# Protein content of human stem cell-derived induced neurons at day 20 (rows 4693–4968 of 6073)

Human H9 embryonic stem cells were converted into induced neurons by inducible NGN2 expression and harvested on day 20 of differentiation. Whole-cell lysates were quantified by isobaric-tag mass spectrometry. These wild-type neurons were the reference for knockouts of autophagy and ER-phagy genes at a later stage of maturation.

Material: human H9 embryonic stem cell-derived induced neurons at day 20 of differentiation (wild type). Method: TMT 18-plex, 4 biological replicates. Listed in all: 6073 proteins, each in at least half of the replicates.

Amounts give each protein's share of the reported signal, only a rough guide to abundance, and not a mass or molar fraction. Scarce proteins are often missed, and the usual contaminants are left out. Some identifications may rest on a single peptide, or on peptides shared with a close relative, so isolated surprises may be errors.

4693. KBTBD6 Kelch repeat and BTB domain-containing protein 6 [20 ppm]
4694. CGGBP1 CGG triplet repeat-binding protein 1 [20 ppm]
4695. AMIGO1 Amphoterin-induced protein 1 [20 ppm]
4696. SUCO SUN domain-containing ossification factor [20 ppm]
4697. FBXO2 F-box only protein 2 [20 ppm]
4698. WDR77 Methylosome protein WDR77 [20 ppm]
4699. POFUT2 GDP-fucose protein O-fucosyltransferase 2 [19 ppm]
4700. QTRT2 Queuine tRNA-ribosyltransferase accessory subunit 2 [19 ppm]
4701. MPG DNA-3-methyladenine glycosylase [19 ppm]
4702. SH2B1 SH2B adapter protein 1 [19 ppm]
4703. ATPAF1 ATP synthase mitochondrial F1 complex assembly factor 1 [19 ppm]
4704. HYCC2 Hyccin 2 [19 ppm]
4705. OTUD7B OTU domain-containing protein 7B [19 ppm]
4706. EPHA4 Ephrin type-A receptor 4 [19 ppm]
4707. LANCL1 Glutathione S-transferase LANCL1 [19 ppm]
4708. FASTKD1 FAST kinase domain-containing protein 1, mitochondrial [19 ppm]
4709. SH3KBP1 SH3 domain-containing kinase-binding protein 1 [19 ppm]
4710. KCTD12 BTB/POZ domain-containing protein KCTD12 [19 ppm]
4711. INPPL1 Phosphatidylinositol 3,4,5-trisphosphate 5-phosphatase 2 [19 ppm]
4712. ATP2A1 Sarcoplasmic/endoplasmic reticulum calcium ATPase 1 [19 ppm]
4713. NUDCD2 NudC domain-containing protein 2 [19 ppm]
4714. ADO 2-aminoethanethiol dioxygenase [19 ppm]
4715. DOP1B Protein DOP1B [19 ppm]
4716. AKAP10 A-kinase anchor protein 10, mitochondrial [19 ppm]
4717. PPP1R12B Protein phosphatase 1 regulatory subunit 12B [19 ppm]
4718. C11orf96 Uncharacterized protein C11orf96 [19 ppm]
4719. SIRT1 NAD-dependent protein deacetylase sirtuin-1 [19 ppm]
4720. PMM2 Phosphomannomutase 2 [19 ppm]
4721. ERCC2 General transcription and DNA repair factor IIH helicase subunit XPD [19 ppm]
4722. DDHD2 Triacylglycerol hydrolase DDHD2 [19 ppm]
4723. TAF5 Transcription initiation factor TFIID subunit 5 [19 ppm]
4724. KLF16 Krueppel-like factor 16 [19 ppm]
4725. C5orf22 UPF0489 protein C5orf22 [19 ppm]
4726. FBXW11 F-box/WD repeat-containing protein 11 [19 ppm]
4727. TMTC3 Protein O-mannosyl-transferase TMTC3 [19 ppm]
4728. TAX1BP1 Tax1-binding protein 1 [19 ppm]
4729. FBLN1 Fibulin-1 [19 ppm]
4730. AGAP1 E7EUN2_HUMAN Arf-GAP with GTPase, ANK repeat and PH domain-containing protein 1 [19 ppm]
4731. ARG2 Arginase-2, mitochondrial [19 ppm]
4732. GCLC Glutamate--cysteine ligase catalytic subunit [19 ppm]
4733. RIOK3 Serine/threonine-protein kinase RIO3 [19 ppm]
4734. REEP1 Receptor expression-enhancing protein 1 [19 ppm]
4735. DOCK3 Dedicator of cytokinesis protein 3 [19 ppm]
4736. CIC Protein capicua homolog [19 ppm]
4737. TAF7 Transcription initiation factor TFIID subunit 7 [19 ppm]
4738. UBE2E3 Ubiquitin-conjugating enzyme E2 E3 [19 ppm]
4739. DEPDC5 GATOR1 complex protein DEPDC5 [19 ppm]
4740. PCP4 Calmodulin regulator protein PCP4 [19 ppm]
4741. FCHO2 F-BAR domain only protein 2 [19 ppm]
4742. FBXO22 F-box only protein 22 [19 ppm]
4743. KPNA6 Importin subunit alpha-7 [19 ppm]
4744. EIF1 Eukaryotic translation initiation factor 1 [19 ppm]
4745. GRID2IP Delphilin [19 ppm]
4746. GOSR2 Golgi SNAP receptor complex member 2 [19 ppm]
4747. ERCC3 General transcription and DNA repair factor IIH helicase/translocase subunit XPB [19 ppm]
4748. DPH6 Diphthine--ammonia ligase [19 ppm]
4749. NKRF NF-kappa-B-repressing factor [19 ppm]
4750. RGS10 Regulator of G-protein signaling 10 [19 ppm]
4751. EIF4E3 Eukaryotic translation initiation factor 4E type 3 [19 ppm]
4752. PRUNE1 Exopolyphosphatase PRUNE1 [19 ppm]
4753. POLG DNA polymerase subunit gamma-1 [19 ppm]
4754. SELENOF Selenoprotein F [19 ppm]
4755. LGMN Legumain [19 ppm]
4756. SYNJ2BP Synaptojanin-2-binding protein [19 ppm]
4757. SURF4 Surfeit locus protein 4 [19 ppm]
4758. REEP3 Receptor expression-enhancing protein 3 [19 ppm]
4759. NLRP2 NACHT, LRR and PYD domains-containing protein 2 [19 ppm]
4760. RCOR1 REST corepressor 1 [19 ppm]
4761. GRIA2 Glutamate receptor 2 [19 ppm]
4762. RPP38 Ribonuclease P protein subunit p38 [18 ppm]
4763. NECAP1 Adaptin ear-binding coat-associated protein 1 [18 ppm]
4764. POLI DNA polymerase iota [18 ppm]
4765. GADD45GIP1 Large ribosomal subunit protein mL64 [18 ppm]
4766. RRS1 Ribosome biogenesis regulatory protein homolog [18 ppm]
4767. EXOSC8 Exosome complex component RRP43 [18 ppm]
4768. UNC119B Protein unc-119 homolog B [18 ppm]
4769. HMGA2 High mobility group protein HMGI-C [18 ppm]
4770. PMS1 PMS1 protein homolog 1 [18 ppm]
4771. PRPF18 Pre-mRNA-splicing factor 18 [18 ppm]
4772. NUDT1 Oxidized purine nucleoside triphosphate hydrolase [18 ppm]
4773. PRMT9 Protein arginine N-methyltransferase 9 [18 ppm]
4774. NOL8 Nucleolar protein 8 [18 ppm]
4775. FHIP1B FHF complex subunit HOOK-interacting protein 1B [18 ppm]
4776. XIAP E3 ubiquitin-protein ligase XIAP [18 ppm]
4777. TRAF3IP1 TRAF3-interacting protein 1 [18 ppm]
4778. SQSTM1 Sequestosome-1 [18 ppm]
4779. MED23 Mediator of RNA polymerase II transcription subunit 23 [18 ppm]
4780. GTF2B Transcription initiation factor IIB [18 ppm]
4781. DGKH Diacylglycerol kinase eta [18 ppm]
4782. USE1 Vesicle transport protein USE1 [18 ppm]
4783. HMCES Abasic site processing protein HMCES [18 ppm]
4784. TRIM13 E3 ubiquitin-protein ligase TRIM13 [18 ppm]
4785. CSRNP3 Cysteine/serine-rich nuclear protein 3 [18 ppm]
4786. SPCS1 Signal peptidase complex subunit 1 [18 ppm]
4787. BRIX1 Ribosome biogenesis protein BRX1 homolog [18 ppm]
4788. PLOD2 Procollagen-lysine,2-oxoglutarate 5-dioxygenase 2 [18 ppm]
4789. RETREG3 Reticulophagy regulator 3 [18 ppm]
4790. CUTC Copper homeostasis protein cutC homolog [18 ppm]
4791. KCTD3 BTB/POZ domain-containing protein KCTD3 [18 ppm]
4792. PRTFDC1 Phosphoribosyltransferase domain-containing protein 1 [18 ppm]
4793. MTUS2 Microtubule-associated tumor suppressor candidate 2 [18 ppm]
4794. GAB1 GRB2-associated-binding protein 1 [18 ppm]
4795. CLSTN3 Calsyntenin-3 [18 ppm]
4796. AOX1 Aldehyde oxidase [18 ppm]
4797. NCKIPSD NCK-interacting protein with SH3 domain [18 ppm]
4798. SMARCD3 SWI/SNF-related matrix-associated actin-dependent regulator of chromatin subfamily D member 3 [18 ppm]
4799. GNG7 Guanine nucleotide-binding protein G(I)/G(S)/G(O) subunit gamma-7 [18 ppm]
4800. CRBN Protein cereblon [18 ppm]
4801. ISCA1 Iron-sulfur cluster assembly 1 homolog, mitochondrial [18 ppm]
4802. PRPF38A Pre-mRNA-splicing factor 38A [18 ppm]
4803. EIF4EBP2 Eukaryotic translation initiation factor 4E-binding protein 2 [18 ppm]
4804. CABLES2 CDK5 and ABL1 enzyme substrate 2 [18 ppm]
4805. GCC2 GRIP and coiled-coil domain-containing protein 2 [18 ppm]
4806. CLYBL Citramalyl-CoA lyase, mitochondrial [18 ppm]
4807. SLC4A1AP Kanadaptin [18 ppm]
4808. ZCCHC8 Zinc finger CCHC domain-containing protein 8 [18 ppm]
4809. ACHE Acetylcholinesterase [18 ppm]
4810. H1-2 Histone H1.2 [18 ppm]
4811. ITPK1 Inositol-tetrakisphosphate 1-kinase [18 ppm]
4812. AKTIP AKT-interacting protein [18 ppm]
4813. BCLAF3 BCLAF1 and THRAP3 family member 3 [17 ppm]
4814. HOOK2 Protein Hook homolog 2 [17 ppm]
4815. PIK3R2 Phosphatidylinositol 3-kinase regulatory subunit beta [17 ppm]
4816. HDHD3 Haloacid dehalogenase-like hydrolase domain-containing protein 3 [17 ppm]
4817. RPAP2 Putative RNA polymerase II subunit B1 CTD phosphatase RPAP2 [17 ppm]
4818. C11orf68 UPF0696 protein C11orf68 [17 ppm]
4819. GABRA3 Gamma-aminobutyric acid receptor subunit alpha-3 [17 ppm]
4820. NADK2 NAD kinase 2, mitochondrial [17 ppm]
4821. RPL39 Large ribosomal subunit protein eL39 [17 ppm]
4822. KLHL7 Kelch-like protein 7 [17 ppm]
4823. GHITM Growth hormone-inducible transmembrane protein [17 ppm]
4824. BLTP1 Bridge-like lipid transfer protein family member 1 [17 ppm]
4825. KCNJ12 ATP-sensitive inward rectifier potassium channel 12 [17 ppm]
4826. BORCS5 BLOC-1-related complex subunit 5 [17 ppm]
4827. COX6A1 Cytochrome c oxidase subunit 6A1, mitochondrial [17 ppm]
4828. MOCS2 Molybdopterin synthase catalytic subunit [17 ppm]
4829. ARMCX1 Armadillo repeat-containing X-linked protein 1 [17 ppm]
4830. NLGN1 Neuroligin-1 [17 ppm]
4831. SANBR SANT and BTB domain regulator of class switch recombination [17 ppm]
4832. MLLT3 Protein AF-9 [17 ppm]
4833. RC3H2 Roquin-2 [17 ppm]
4834. NDC1 Nucleoporin NDC1 [17 ppm]
4835. NOL10 Nucleolar protein 10 [17 ppm]
4836. NATD1 Protein NATD1 [17 ppm]
4837. GNL3L Guanine nucleotide-binding protein-like 3-like protein [17 ppm]
4838. NAGA Alpha-N-acetylgalactosaminidase [17 ppm]
4839. ZBTB21 Zinc finger and BTB domain-containing protein 21 [17 ppm]
4840. NID2 Nidogen-2 [17 ppm]
4841. STX16 Syntaxin-16 [17 ppm]
4842. DNAAF10 Dynein axonemal assembly factor 10 [17 ppm]
4843. PALD1 Paladin [17 ppm]
4844. TNS3 Tensin-3 [17 ppm]
4845. HMGCL Hydroxymethylglutaryl-CoA lyase, mitochondrial [17 ppm]
4846. NADSYN1 Glutamine-dependent NAD(+) synthetase [17 ppm]
4847. COPS8 COP9 signalosome complex subunit 8 [17 ppm]
4848. PNPLA4 Patatin-like phospholipase domain-containing protein 4 [17 ppm]
4849. UBR3 E3 ubiquitin-protein ligase UBR3 [17 ppm]
4850. IRF2BP1 Interferon regulatory factor 2-binding protein 1 [17 ppm]
4851. RABEPK Rab9 effector protein with kelch motifs [17 ppm]
4852. IP6K1 Inositol hexakisphosphate kinase 1 [17 ppm]
4853. DENND1A DENN domain-containing protein 1A [17 ppm]
4854. ZSWIM8 Zinc finger SWIM domain-containing protein 8 [17 ppm]
4855. MEAF6 Chromatin modification-related protein MEAF6 [17 ppm]
4856. SYN2 Synapsin-2 [17 ppm]
4857. CARMIL3 Capping protein, Arp2/3 and myosin-I linker protein 3 [17 ppm]
4858. CMC1 COX assembly mitochondrial protein homolog [17 ppm]
4859. RPL37A Large ribosomal subunit protein eL43 [17 ppm]
4860. PWP2 Periodic tryptophan protein 2 homolog [17 ppm]
4861. CDK14 Cyclin-dependent kinase 14 [17 ppm]
4862. IFT122 Intraflagellar transport protein 122 homolog [17 ppm]
4863. BRD8 Bromodomain-containing protein 8 [17 ppm]
4864. GTF2A1 Transcription initiation factor IIA subunit 1 [17 ppm]
4865. BRK1 Protein BRICK1 [17 ppm]
4866. SCAMP4 Secretory carrier-associated membrane protein 4 [17 ppm]
4867. KDM1B Lysine-specific histone demethylase 2 [17 ppm]
4868. CCDC86 Coiled-coil domain-containing protein 86 [17 ppm]
4869. PTGS1 Prostaglandin G/H synthase 1 [17 ppm]
4870. CBX4 E3 SUMO-protein ligase CBX4 [17 ppm]
4871. NMNAT2 Nicotinamide/nicotinic acid mononucleotide adenylyltransferase 2 [17 ppm]
4872. RWDD1 RWD domain-containing protein 1 [17 ppm]
4873. DHX34 Probable ATP-dependent RNA helicase DHX34 [17 ppm]
4874. ADA Adenosine deaminase [17 ppm]
4875. BCS1L Mitochondrial chaperone BCS1 [17 ppm]
4876. COL7A1 Collagen alpha-1(VII) chain [17 ppm]
4877. PDCD4 Programmed cell death protein 4 [17 ppm]
4878. TOMM6 Mitochondrial import receptor subunit TOM6 homolog [17 ppm]
4879. ITSN2 Intersectin-2 [17 ppm]
4880. CBFA2T2 Protein CBFA2T2 [17 ppm]
4881. MRPS21 Small ribosomal subunit protein bS21m [17 ppm]
4882. MED4 Mediator of RNA polymerase II transcription subunit 4 [17 ppm]
4883. MPDZ Multiple PDZ domain protein [17 ppm]
4884. MGA MAX gene-associated protein [17 ppm]
4885. RRN3 RNA polymerase I-specific transcription initiation factor RRN3 [17 ppm]
4886. PIGT GPI-anchor transamidase component PIGT [16 ppm]
4887. NUP35 Nucleoporin NUP35 [16 ppm]
4888. PAAF1 Proteasomal ATPase-associated factor 1 [16 ppm]
4889. TGFBR1 TGF-beta receptor type-1 [16 ppm]
4890. SLAIN2 SLAIN motif-containing protein 2 [16 ppm]
4891. PPP3R1 Calcineurin subunit B type 1 [16 ppm]
4892. S100A1 Protein S100-A1 [16 ppm]
4893. POLE3 DNA polymerase epsilon subunit 3 [16 ppm]
4894. RINT1 RAD50-interacting protein 1 [16 ppm]
4895. FASTKD5 FAST kinase domain-containing protein 5, mitochondrial [16 ppm]
4896. MARS2 Methionine--tRNA ligase, mitochondrial [16 ppm]
4897. L2HGDH L-2-hydroxyglutarate dehydrogenase, mitochondrial [16 ppm]
4898. OSBPL6 Oxysterol-binding protein-related protein 6 [16 ppm]
4899. SF3B4 Splicing factor 3B subunit 4 [16 ppm]
4900. STAT3 Signal transducer and activator of transcription 3 [16 ppm]
4901. SPDL1 Protein Spindly [16 ppm]
4902. ACVR1B Activin receptor type-1B [16 ppm]
4903. PPP1R14A Protein phosphatase 1 regulatory subunit 14A [16 ppm]
4904. MLH1 DNA mismatch repair protein Mlh1 [16 ppm]
4905. SNX16 Sorting nexin-16 [16 ppm]
4906. ZFAND5 AN1-type zinc finger protein 5 [16 ppm]
4907. PRUNE2 Protein prune homolog 2 [16 ppm]
4908. TLE1 Transducin-like enhancer protein 1 [16 ppm]
4909. IRX1 Iroquois-class homeodomain protein IRX-1 [16 ppm]
4910. HSF1 Heat shock factor protein 1 [16 ppm]
4911. WASL Actin nucleation-promoting factor WASL [16 ppm]
4912. GEMIN6 Gem-associated protein 6 [16 ppm]
4913. RAP1GAP2 Rap1 GTPase-activating protein 2 [16 ppm]
4914. PLEKHO1 Pleckstrin homology domain-containing family O member 1 [16 ppm]
4915. NFKB1 Nuclear factor NF-kappa-B p105 subunit [16 ppm]
4916. LONRF2 LON peptidase N-terminal domain and RING finger protein 2 [16 ppm]
4917. BANP Protein BANP [16 ppm]
4918. ZC3H7A Zinc finger CCCH domain-containing protein 7A [16 ppm]
4919. NCOA7 Nuclear receptor coactivator 7 [16 ppm]
4920. ZNF516 Zinc finger protein 516 [16 ppm]
4921. PHETA1 Sesquipedalian-1 [16 ppm]
4922. POMK Protein O-mannose kinase [16 ppm]
4923. TANGO6 Transport and Golgi organization protein 6 homolog [16 ppm]
4924. SETD1A Histone-lysine N-methyltransferase SETD1A [16 ppm]
4925. LGI2 Leucine-rich repeat LGI family member 2 [16 ppm]
4926. DNAJA3 DnaJ homolog subfamily A member 3, mitochondrial [16 ppm]
4927. TOR1AIP2 Torsin-1A-interacting protein 2 [16 ppm]
4928. CREG1 Protein CREG1 [16 ppm]
4929. AACS Acetoacetyl-CoA synthetase [16 ppm]
4930. AKAP17A A-kinase anchor protein 17A [16 ppm]
4931. GUCY1B1 Guanylate cyclase soluble subunit beta-1 [16 ppm]
4932. PBX1 Pre-B-cell leukemia transcription factor 1 [16 ppm]
4933. PDZD8 PDZ domain-containing protein 8 [16 ppm]
4934. FLCN Folliculin [16 ppm]
4935. SF3B5 Splicing factor 3B subunit 5 [16 ppm]
4936. AKR1C2 B4DK69_HUMAN Aldo-keto reductase family 1 member C2 [16 ppm]
4937. ADAM17 Disintegrin and metalloproteinase domain-containing protein 17 [16 ppm]
4938. PTEN Phosphatidylinositol 3,4,5-trisphosphate 3-phosphatase and dual-specificity protein phosphatase PTEN [16 ppm]
4939. USP40 Ubiquitin carboxyl-terminal hydrolase 40 [16 ppm]
4940. THEM4 Acyl-coenzyme A thioesterase THEM4 [16 ppm]
4941. RRP7A Ribosomal RNA-processing protein 7 homolog A [16 ppm]
4942. LZIC Protein LZIC [16 ppm]
4943. TRIP4 Activating signal cointegrator 1 [16 ppm]
4944. ANKZF1 tRNA endonuclease ANKZF1 [16 ppm]
4945. TMEM181 Transmembrane protein 181 [16 ppm]
4946. RRP15 RRP15-like protein [16 ppm]
4947. TUBGCP5 Gamma-tubulin complex component 5 [16 ppm]
4948. PPP4R4 Serine/threonine-protein phosphatase 4 regulatory subunit 4 [16 ppm]
4949. TRIM68 E3 ubiquitin-protein ligase TRIM68 [16 ppm]
4950. MAB21L1 Putative nucleotidyltransferase MAB21L1 [16 ppm]
4951. CYLD Ubiquitin carboxyl-terminal hydrolase CYLD [16 ppm]
4952. HIKESHI Protein Hikeshi [16 ppm]
4953. DGLUCY D-glutamate cyclase, mitochondrial [16 ppm]
4954. TMEM200A Transmembrane protein 200A [16 ppm]
4955. SMPD1 Sphingomyelin phosphodiesterase [16 ppm]
4956. NUP188 Nucleoporin NUP188 [16 ppm]
4957. RGL2 Ral guanine nucleotide dissociation stimulator-like 2 [16 ppm]
4958. FTSJ1 tRNA (cytidine(32)/guanosine(34)-2'-O)-methyltransferase [16 ppm]
4959. ODF2 Outer dense fiber protein 2 [16 ppm]
4960. APBB1 Amyloid beta precursor protein binding family B member 1 [16 ppm]
4961. ECD Protein ecdysoneless homolog [16 ppm]
4962. MAPK12 Mitogen-activated protein kinase 12 [16 ppm]
4963. COX6B1 Cytochrome c oxidase subunit 6B1 [15 ppm]
4964. NEK1 Serine/threonine-protein kinase Nek1 [15 ppm]
4965. C1QTNF4 Complement C1q tumor necrosis factor-related protein 4 [15 ppm]
4966. TPD52 Tumor protein D52 [15 ppm]
4967. ACOX3 Peroxisomal acyl-coenzyme A oxidase 3 [15 ppm]
4968. TTF1 Transcription termination factor 1 [15 ppm]